Title: Small molecules identified in southern white rhinoceros feces

Feces from southern white rhinoceros, a grazing herbivore, were extracted with methanol and analysed by reversed-phase liquid chromatography with tandem mass spectrometry in positive ion mode. Compounds were named by matching their fragment spectra to reference libraries, so the list covers only molecules with library matches and leaves out many major metabolites.

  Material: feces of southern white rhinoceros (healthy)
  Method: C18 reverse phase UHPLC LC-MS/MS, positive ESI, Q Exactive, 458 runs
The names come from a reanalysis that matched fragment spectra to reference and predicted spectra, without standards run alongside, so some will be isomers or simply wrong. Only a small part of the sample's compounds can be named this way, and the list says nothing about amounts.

  Loliolide [seen in 248 of 458 runs]
  4-Acetamidobenzoic acid [seen in 183 of 458 runs]
  Enterolactone [seen in 109 of 458 runs]
  Diferuloylputrescine [seen in 71 of 458 runs]
  Jasmonic acid [seen in 68 of 458 runs]
  Riboflavin [seen in 65 of 458 runs]
  Glycerophosphocholine [seen in 52 of 458 runs]
  Glutamic acid [seen in 51 of 458 runs]
  N,N'-Diacetylcadaverine [seen in 44 of 458 runs]
  Valylproline [seen in 29 of 458 runs]
  Tyrosyl-proline [seen in 28 of 458 runs]
  Agmatine [seen in 24 of 458 runs]
  Arginine [seen in 24 of 458 runs]
  Uracil [seen in 24 of 458 runs]
  Dihydroactinidiolide [seen in 23 of 458 runs]

Much of the list comes from the plant diet or from gut microbes acting on it. Loliolide and dihydroactinidiolide are breakdown products of plant carotenoids, and jasmonic acid and diferuloylputrescine are plant compounds. Enterolactone is made by gut bacteria from plant lignans, and agmatine, an arginine decarboxylation product, is largely of microbial origin.